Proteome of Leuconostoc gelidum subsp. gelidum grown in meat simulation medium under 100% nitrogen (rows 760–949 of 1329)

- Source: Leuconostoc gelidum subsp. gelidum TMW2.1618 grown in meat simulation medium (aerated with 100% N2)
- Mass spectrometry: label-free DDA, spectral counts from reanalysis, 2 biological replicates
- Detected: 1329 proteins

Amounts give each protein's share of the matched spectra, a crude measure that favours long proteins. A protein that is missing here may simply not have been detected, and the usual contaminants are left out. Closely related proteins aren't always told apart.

760. C122C_0005, DUF1440 domain-containing protein	0.035%
761. KII88_00885, Ribosomal L7Ae/L30e/S12e/Gadd45 family protein	0.035%
762. KII88_08380, Phage protein	0.035%
763. KIJ07_01250, ATP-binding cassette domain-containing protein	0.035%
764. KII88_03080, PTS cellobiose transporter subunit IIA	0.032%
765. KIJ07_01165, NAD(P)/FAD-dependent oxidoreductase	0.032%
766. yajC, Preprotein translocase subunit YajC	0.032%
767. dapB, 4-hydroxy-tetrahydrodipicolinate reductase	0.032%
768. C122C_1043, GTP-binding protein	0.032%
769. KII88_09495, TatD family hydrolase	0.032%
770. KII88_08985, HAD-IIB family hydrolase	0.032%
771. cydD, Thiol reductant ABC exporter subunit CydD	0.032%
772. C122C_1408, Low temperature requirement C protein	0.032%
773. KII88_04035, Probable transcriptional regulatory protein KII88_04035	0.032%
774. C122C_0075, Uncharacterized protein	0.032%
775. trpF, N-(5'-phosphoribosyl)anthranilate isomerase	0.032%
776. C122C_0671, PspC domain-containing protein	0.032%
777. mntH, Divalent metal cation transporter MntH	0.032%
778. rpsN, Small ribosomal subunit protein uS14	0.032%
779. C122C_0043, MerR family transcriptional regulator	0.032%
780. C122C_1499, histidine kinase	0.032%
781. KII88_01520, mRNA interferase	0.032%
782. C122C_1269, Aminopeptidase YpdF (MP-, MA-, MS-, AP-, NP-specific)	0.032%
783. KIJ12_03830, NupC/NupG family nucleoside CNT transporter	0.032%
784. KII88_07845, asparaginase	0.032%
785. ybeY, Endoribonuclease YbeY	0.032%
786. rbsC, Ribose ABC transporter permease	0.032%
787. nadK, NAD kinase	0.032%
788. ruvX, Putative pre-16S rRNA nuclease	0.032%
789. KIJ12_08865, Metallophosphoesterase family protein	0.032%
790. argR, Arginine repressor	0.032%
791. KIJ07_04635, GNAT family N-acetyltransferase	0.032%
792. KII88_07230, Rhodanese-like domain-containing protein	0.032%
793. A0A9Q3SXS4, Class I SAM-dependent methyltransferase	0.032%
794. KIJ12_03350, Gluconate:H+ symporter	0.032%
795. C122C_1222, Ribosomal RNA small subunit methyltransferase E	0.032%
796. KII88_06030, LssY C-terminal domain-containing protein	0.032%
797. KIJ12_01465, Acyltransferase	0.032%
798. xpt, Xanthine phosphoribosyltransferase	0.032%
799. rfbA, Glucose-1-phosphate thymidylyltransferase	0.032%
800. C122C_1094, ABC transporter, permease protein	0.032%
801. C122C_0765, 3-hydroxy-3-methylglutaryl coenzyme A reductase	0.032%
802. KII88_07125, Xaa-Pro dipeptidyl-peptidase	0.032%
803. KIJ12_07600, dihydroorotate oxidase (fumarate)	0.032%
804. KIJ12_07870, PucR family transcriptional regulator ligand-binding domain-containing protein	0.032%
805. KIJ12_08415, Probable transcriptional regulatory protein KIJ12_08415	0.032%
806. KII88_09260, Nucleoside hydrolase	0.032%
807. C122C_1795, Lysophospholipase	0.029%
808. KII88_05290, NAD(P)/FAD-dependent oxidoreductase	0.029%
809. C122C_1780, Glutathione peroxidase	0.029%
810. C122C_1237, COG4123: Predicted O-methyltransferase	0.029%
811. yidC, Inner membrane protein translocase component YidC, OxaA protein	0.029%
812. KII88_01075, Glycosyltransferase family 2 protein	0.029%
813. KII88_06190, Thiamine-binding protein	0.029%
814. KIJ07_03975, DsbA family protein	0.029%
815. KIJ07_03170, ABC transporter ATP-binding protein	0.029%
816. C122C_1870, Low temperature requirement C protein	0.029%
817. C122C_1960, 4-aminobutyrate aminotransferase	0.029%
818. rnpA, Ribonuclease P protein component	0.029%
819. tenA, Aminopyrimidine aminohydrolase	0.029%
820. KII88_07365, Aminotransferase	0.029%
821. cydB, Cytochrome d ubiquinol oxidase subunit II	0.029%
822. C122C_1683, NUDIX hydrolase	0.029%
823. tagD, Glycerol-3-phosphate cytidylyltransferase	0.029%
824. C122C_0927, Cell division protein ZapA	0.029%
825. KIJ12_03390, Aminopeptidase P family protein	0.029%
826. KII88_04720, XRE family transcriptional regulator	0.029%
827. KII88_07630, Metal-dependent carboxypeptidase	0.029%
828. C122C_0518, nucleoside-diphosphate kinase	0.029%
829. KII88_03995, GNAT family N-acetyltransferase	0.029%
830. C122C_0204, Helix-turn-helix transcriptional regulator	0.029%
831. C122C_0844, Transmembrane protein Tmp5	0.029%
832. C122C_0605, 3-dehydroquinate dehydratase	0.029%
833. KII88_03155, DUF2075 domain-containing protein	0.029%
834. KIJ12_08335, Universal stress protein	0.029%
835. KII88_07220, 2-oxoisovalerate dehydrogenase subunit alpha	0.029%
836. C122C_1526, ABC transporter permease	0.029%
837. asp2, Accessory Sec system protein Asp2	0.029%
838. C122C_0975, Glycosyltransferase	0.029%
839. rpiA, Ribose-5-phosphate isomerase A	0.029%
840. KII88_04540, Ribonuclease J	0.029%
841. KII88_07050, Acetyltransferase	0.029%
842. uvrC, UvrABC system protein C	0.029%
843. C122C_0556, LacI family DNA-binding transcriptional regulator	0.029%
844. C122C_0986, Membrane protein	0.029%
845. KIJ12_03495, LacI family DNA-binding transcriptional regulator	0.029%
846. def, Peptide deformylase	0.029%
847. KIJ07_04470, HIT family protein	0.029%
848. KII88_09395, DUF2207 domain-containing protein	0.029%
849. KII88_02175, DNA/RNA non-specific endonuclease	0.029%
850. C122C_0567, Integral membrane protein	0.029%
851. KIJ12_03695, ATP-binding cassette domain-containing protein	0.029%
852. thrB, Homoserine kinase	0.026%
853. C122C_1198, NADH-dependent butanol dehydrogenase A	0.026%
854. KII88_00520, carbonic anhydrase	0.026%
855. C122C_0846, NAD(P)H-binding protein	0.026%
856. C122C_0937, Uncharacterized protein	0.026%
857. KII88_07210, Dihydrolipoamide acetyltransferase component of pyruvate dehydrogenase complex	0.026%
858. xylB, Xylulose kinase	0.026%
859. C122C_0434, Uncharacterized protein	0.026%
860. KIJ12_05295, D-2-hydroxyacid dehydrogenase	0.026%
861. KIJ12_04585, PadR family transcriptional regulator	0.026%
862. KIJ12_04460, L-lactate dehydrogenase	0.026%
863. C122C_1845, Uncharacterized protein	0.026%
864. KII88_08825, DEAD/DEAH box helicase	0.026%
865. KIJ07_03305, Maltose epimerase	0.026%
866. KII88_07895, N-acetylmuramoyl-L-alanine amidase	0.026%
867. KII88_06135, LysR family transcriptional regulator	0.026%
868. C122C_0839, Adenine-specific methyltransferase	0.026%
869. atpC, ATP synthase epsilon chain	0.026%
870. C122C_1717, ABC transporter ATP-binding protein	0.026%
871. C122C_0541, DUF5590 domain-containing protein	0.026%
872. KIJ12_05370, Bacteriocin immunity protein	0.026%
873. KII88_05915, Glutathione peroxidase	0.026%
874. sufD, Fe-S cluster assembly protein SufD	0.026%
875. sufC, Fe-S cluster assembly ATPase SufC	0.026%
876. xseB, Exodeoxyribonuclease 7 small subunit	0.026%
877. rpsO, Small ribosomal subunit protein uS15	0.026%
878. KIJ07_03240, GNAT family N-acetyltransferase	0.026%
879. KII88_02170, HD domain-containing protein	0.026%
880. KII88_03800, PASTA domain-containing protein	0.026%
881. KIJ12_08705, dTDP-4-dehydrorhamnose 3,5-epimerase family protein	0.026%
882. tsaB, tRNA (Adenosine(37)-N6)-threonylcarbamoyltransferase complex dimerization subunit type 1 TsaB	0.026%
883. msrA, Peptide methionine sulfoxide reductase MsrA	0.026%
884. KIJ12_01700, Aminotransferase	0.026%
885. C122C_0335, LacI family DNA-binding transcriptional regulator	0.026%
886. C122C_1800, Nucleoside-binding protein	0.026%
887. KII88_09515, Zinc ABC transporter substrate-binding protein	0.026%
888. KIJ12_05030, TetR/AcrR family transcriptional regulator	0.026%
889. hisD, Histidinol dehydrogenase	0.026%
890. recR, Recombination protein RecR	0.026%
891. KII88_00785, AAA family ATPase	0.026%
892. C122C_0277, Pantothenate kinase	0.026%
893. C122C_1391, UPF0637 protein C122C_1391	0.026%
894. C122C_0474, Transcriptional regulator in cluster with unspecified monosaccharide ABC transport system	0.026%
895. KIJ07_00755, FAD/NAD(P)-binding protein	0.026%
896. ftsL, Cell division protein FtsL	0.026%
897. KII88_02300, YfhO family protein	0.026%
898. C122C_1207, Acetyltransferase, GNAT family	0.026%
899. C122C_0337, Membrane protein	0.026%
900. KII88_09520, ATP-binding cassette domain-containing protein	0.026%
901. C122C_1261, tetrahydrofolate synthase	0.026%
902. C122C_0764, Exopolyphosphatase	0.026%
903. KII88_06895, YlbG family protein	0.026%
904. KII88_01930, Sugar transferase	0.026%
905. KII88_00575, PhnD/SsuA/transferrin family substrate-binding protein	0.026%
906. KII88_00405, HAD family phosphatase	0.023%
907. KIJ12_05930, Glycerophosphodiester phosphodiesterase	0.023%
908. nrdH, Glutaredoxin-like protein NrdH	0.023%
909. C122C_0904, ClbS/DfsB family four-helix bundle protein	0.023%
910. htpX, Protease HtpX homolog	0.023%
911. C122C_0880, MarR family transcriptional regulator	0.023%
912. phnC, Phosphonate ABC transporter ATP-binding protein	0.023%
913. KII88_07445, Histidine phosphatase family protein	0.023%
914. pstA, Phosphate transport system permease protein PstA	0.023%
915. KIJ12_09610, DUF2187 domain-containing protein	0.023%
916. C122C_1005, DUF948 domain-containing protein	0.023%
917. C122C_1133, Cyclase family protein	0.023%
918. KIJ12_01445, ABC transporter permease	0.023%
919. KIJ07_06460, DUF2187 domain-containing protein	0.023%
920. KIJ07_01310, Endopeptidase	0.023%
921. C122C_0354, Sugar transferase	0.023%
922. KII88_04365, 8-oxo-dGTP diphosphatase	0.023%
923. KII88_00105, MerR family transcriptional regulator	0.023%
924. ecfT, Energy-coupling factor transporter transmembrane protein EcfT	0.023%
925. KII88_06360, Ribosomal RNA small subunit methyltransferase E	0.023%
926. KII88_02735, 3-hydroxy-3-methylglutaryl coenzyme A reductase	0.023%
927. KII88_00090, GNAT family N-acetyltransferase	0.023%
928. scpB, Segregation and condensation protein B	0.023%
929. rbsD, D-ribose pyranase	0.023%
930. ruvA, Holliday junction branch migration complex subunit RuvA	0.023%
931. C122C_1596, Regulatory protein, TetR	0.023%
932. C122C_1218, UPF0237 protein C122C_1218	0.023%
933. C122C_0004, Cystathionine beta-synthase	0.023%
934. prmA, Ribosomal protein L11 methyltransferase	0.023%
935. divIB, Cell division protein DivIB	0.023%
936. C122C_0339, MerR family transcriptional regulator	0.023%
937. KII88_07360, AAA family ATPase	0.023%
938. xerD, Tyrosine recombinase XerD	0.023%
939. KIJ12_09030, Response regulator transcription factor	0.023%
940. recU, Holliday junction resolvase RecU	0.023%
941. accD, Acetyl-coenzyme A carboxylase carboxyl transferase subunit beta	0.023%
942. recO, DNA repair protein RecO	0.023%
943. birA, Bifunctional ligase/repressor BirA	0.023%
944. KII88_08805, Deoxynucleoside kinase	0.023%
945. KII88_07645, GatB/YqeY domain-containing protein	0.023%
946. KII88_00095, LTA synthase family protein	0.023%
947. C122C_0429, Transcriptional repressor of the fructose operon, DeoR family	0.023%
948. KII88_06245, Iron-containing alcohol dehydrogenase	0.023%
949. KII88_01560, S1 RNA-binding domain-containing protein	0.023%